Title: Pseudomonas aeruginosa PA5244, DedA family protein

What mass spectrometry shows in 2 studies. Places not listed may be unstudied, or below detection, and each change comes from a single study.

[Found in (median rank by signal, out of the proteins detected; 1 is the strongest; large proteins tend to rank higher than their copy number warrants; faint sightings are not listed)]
  cultured cells | #2000 of 3300 (1 study)
  cultured cells (Pseudomonas aeruginosa with Pseudomonas phage phiKZ) | #2100 of 3300 (1 study)
  cultured cells (Pseudomonas aeruginosa with Pseudomonas phage WCHPA-P1) | #2400 of 3400 (1 study)